## Atp2b1 (Plasma membrane calcium-transporting ATPase 1), Rattus norvegicus

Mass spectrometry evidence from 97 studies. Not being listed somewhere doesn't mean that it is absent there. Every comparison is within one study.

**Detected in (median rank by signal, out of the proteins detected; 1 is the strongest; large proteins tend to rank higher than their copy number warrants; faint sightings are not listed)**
hippocampus [#140 of 4000 (11 studies, middle half 100 to 200)]
cerebral cortex [#140 of 3900 (1 study)]
frontal cortex [#210 of 5800 (2 studies, 170 to 250)]
neocortex [#170 of 3300 (1 study)]
neurointermediate lobe of pituitary [#260 of 7400 (2 studies, 240 to 280)]
nucleus accumbens [#270 of 5900 (2 studies, 240 to 310)]
cerebellum molecular layer [#280 of 5100 (1 study)]
blood [#160 of 1400 (1 study)]
lateral septum [#290 of 3800 (1 study)]
medial prefrontal cortex [#330 of 4500 (1 study)]
biotube graft [#200 of 1600 (1 study)]
medial amygdala [#400 of 4500 (1 study)]
brain [#320 of 2800 (7 studies, 150 to 580)]
INS-1 cells [#460 of 5000 (1 study)]
cerebellar white matter [#500 of 4900 (1 study)]
cortical neurons [#430 of 3300 (2 studies, 220 to 640)]
retina [#230 of 690 (1 study)]
INS-1 832/13 cells [#540 of 3200 (1 study)]
spinal dorsal horn [#410 of 1700 (1 study)]
lung [#750 of 5100 (3 studies, 640 to 1000)]
C6 cells [#340 of 1100 (2 studies, 280 to 400)]
R28 cells [#740 of 4200 (1 study)]
INS-1E cells [#910 of 6300 (2 studies, 560 to 1300)]
Sertoli cells [#840 of 4400 (1 study)]
RCS cells [#820 of 3400 (1 study)]
primitive heart tube [#1200 of 7100 (1 study)]
cardiomyocyte-neuron co-culture [#760 of 2500 (1 study)]
heart primordium [#1300 of 7200 (1 study)]
spinal cord [#1200 of 6200 (3 studies, 850 to 2200)]
left atrium [#1200 of 5600 (1 study)]
right atrium [#1300 of 5700 (1 study)]
cultured neuronal cells [#1400 of 6300 (1 study)]
right ventricle [#1300 of 5300 (1 study)]
left ventricle [#1300 of 5400 (1 study)]
NR8383 macrophages [#720 of 1300 (1 study)]
cochlea [#900 of 2000 (1 study)]
trigeminal ganglion [#1400 of 4800 (1 study)]
NR8383 cells [#1300 of 3700 (2 studies, 740 to 1800)]
astrocytes [#1300 of 3700 (1 study)]
cardiomyocytes [#1400 of 4000 (3 studies, 1200 to 2000)]
glomerulus [#1800 of 6200 (1 study)]
heart ventricle [#1100 of 2100 (1 study)]
heart [#1600 of 4500 (6 studies, 820 to 3000)]
kidney [#1500 of 4000 (6 studies, 1200 to 2100)]
spleen [#1200 of 2600 (1 study)]
cardiac fibroblasts [#1300 of 2800 (1 study)]
heart left ventricle [#1600 of 3600 (2 studies, 1100 to 2200)]
colon [#1300 of 1800 (1 study)]
skeletal muscle [#1500 of 2600 (2 studies, 1100 to 2000)]
kidney tubules [#2400 of 5900 (1 study)]
thymus [#1900 of 3800 (1 study)]
PC12 cells [#1900 of 3600 (1 study)]
submandibular gland [#2200 of 4700 (1 study)]
atrial cardiomyocytes [#2200 of 4400 (1 study)]
oligodendrocyte precursor cells [#2000 of 3400 (1 study)]
bone marrow mesenchymal stromal cells [#2900 of 7300 (1 study)]
liver [#2100 of 3600 (8 studies, middle half 1700 to 2600)]
prostate [#2200 of 3900 (1 study)]
testis [#2000 of 3000 (4 studies, 1800 to 2700)]

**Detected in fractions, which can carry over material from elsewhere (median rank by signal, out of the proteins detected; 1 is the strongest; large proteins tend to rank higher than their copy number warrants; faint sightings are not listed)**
hippocampus, synaptoneurosomes [#20 of 3800 (1 study)]
prefrontal cortex, synaptosomes [#18 of 1800 (1 study)]
striatum, membranes [#44 of 2400 (1 study)]
L6 myoblasts, membranes [#78 of 6200 (1 study)]
frontal cortex, synaptosomes [#130 of 6700 (1 study)]
hippocampus, synaptosomes [#110 of 2100 (1 study)]
prefrontal cortex, non-synaptic mitochondria [#140 of 960 (1 study)]
INS-1E cells, nucleus [#710 of 9300 (1 study)]
PC12 cells, culture medium [#260 of 1200 (1 study)]
cardiomyocytes, membranes and myofilaments [#350 of 1500 (1 study)]
INS-1E cells, membranes [#960 of 9300 (1 study)]
brain, synaptic vesicles [#520 of 2300 (2 studies, 200 to 840)]
cultured neurons, membranes [#560 of 2300 (1 study)]

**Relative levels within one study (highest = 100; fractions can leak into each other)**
brain 100, lung 14, kidney 6, skeletal muscle 5, down to testis 2
lung 100, kidney 47, skeletal muscle 40, testis 28
brain 100, kidney 16, testis 13, liver 7
fractions of INS-1E cells: nucleus 100, membranes 43, whole 31, cytoplasm 2

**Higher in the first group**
angiotumoroid (tumor cells plus microvascular fragments) vs tumor cell spheroid, in angiotumoroids of primary rat breast tumor cells co-cultured with adipose-derived microvascular fragments in low-attachment culture vs spheroids of primary rat breast tumor cells grown in low-attachment culture: 1.9-fold (n=4)

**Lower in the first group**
TNBS-induced ulcerative colitis vs untreated control, in colon tissue of rats: 1.5-fold (n=3)
NHE6 knockout vs wild type, in hippocampus of 8.5-month-old male rats: 1.3-fold (n=7)

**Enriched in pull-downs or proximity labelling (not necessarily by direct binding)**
PDE3A1-mCherry pull-down vs mCherry alone, in RFP-Trap pull-downs from neonatal rat ventricular myocytes: quantified only in PDE3A1 bait (n=3)

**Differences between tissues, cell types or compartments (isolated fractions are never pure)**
synaptic vesicle fraction vs synaptosome fraction, in Rattus norvegicus brain: 2.7-fold lower (n=3)
brain vs liver, in Rattus norvegicus: 12-fold higher (n=3)
cytoplasm vs total lysate, in Rattus norvegicus INS-1E cells: 20-fold lower (n=3)
nucleus vs total lysate, in Rattus norvegicus INS-1E cells: 3-fold higher (n=3)
kidney vs lung, in Rattus norvegicus: 2.2-fold lower (n=8, technical repeats)
liver vs brain, in Rattus norvegicus: 45-fold lower (n=8, technical repeats)
lung vs kidney, in Rattus norvegicus: 2-fold higher (n=4)
skeletal muscle vs liver, both fresh frozen, in Rattus norvegicus: 2.4-fold higher (n=4)
testis vs kidney, in Rattus norvegicus: 1.6-fold lower (n=4)

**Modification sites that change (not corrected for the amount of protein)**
S1139 phosphorylation (P11505): DNP vs untreated, in differentiated rat L6 myotubes: 4.7-fold higher (n=4)
S1140 phosphorylation (P11505): DNP vs untreated, in differentiated rat L6 myotubes: 3.2-fold higher (n=4)
S1178 phosphorylation (P11505): cyclosporine A (3 days) vs saline vehicle, in kidney of Wistar rats: 1.3-fold lower (n=4)
S1182 phosphorylation (P11505): thapsigargin vs untreated, in differentiated rat L6 myotubes: 1.6-fold lower (n=4)